# Homo sapiens ADGRB3 (Adhesion G protein-coupled receptor B3)

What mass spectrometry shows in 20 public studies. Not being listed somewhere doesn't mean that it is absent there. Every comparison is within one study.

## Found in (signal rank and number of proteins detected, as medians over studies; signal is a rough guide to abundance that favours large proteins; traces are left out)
* cerebrospinal fluid — no. 590 of 1100 (4 studies, 260 to 960)
* prefrontal cortex — no. 2700 of 8500 (1 study)
* hippocampus — no. 2200 of 5300 (1 study)
* CA1 region of hippocampus — no. 2300 of 5300 (1 study)
* iPSC-derived cortical neurons — no. 2200 of 4600 (1 study)
* entorhinal cortex — no. 2500 of 4800 (1 study)
* perirhinal cortex — no. 2700 of 4900 (1 study)
* skeletal muscle — no. 2900 of 5100 (1 study)
* iPSC-derived neural cells — no. 3800 of 8300 (1 study)
* temporal cortex — no. 2900 of 4800 (2 studies, 2400 to 3400)
* white matter — no. 3700 of 6900 (1 study)
* cortical organoids — no. 3600 of 6100 (1 study)
* iPSC-derived neurons — no. 4500 of 6600 (1 study)
* iPSC-derived dopaminergic neurons — no. 6000 of 8800 (1 study)

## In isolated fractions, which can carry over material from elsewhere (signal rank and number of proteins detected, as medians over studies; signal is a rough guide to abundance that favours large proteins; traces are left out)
* brain, sarkosyl-insoluble fraction — no. 460 of 2500 (1 study)
* angular gyrus, sarkosyl-insoluble fraction — no. 1800 of 7500 (1 study)

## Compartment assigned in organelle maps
* plasma membrane — iNeurons

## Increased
* 10-week cortical organoids differentiated from human induced pluripotent stem cells vs human induced pluripotent stem cells (UCLiOO017-A-1 line) | cortical organoids (IDMA medium) vs undifferentiated iPSCs | quantified only in IDMA organoid (n=3)
* 10-week cortical organoids differentiated from human induced pluripotent stem cells vs human induced pluripotent stem cells (UCLiOO017-A-1 line) | cortical organoids (BrainPhys medium) vs undifferentiated iPSCs | quantified only in BrainPhys organoid (n=3)
* human neural stem cells differentiated in culture for 14 days vs human neural stem cells in culture | 14 days of differentiation (PBS) vs undifferentiated | quantified only in PBS (n=3)
* full-thickness skin biopsies from leg wounds of healthy older adults | 7 days after wounding vs 1 day after wounding | 2.7-fold (n=14)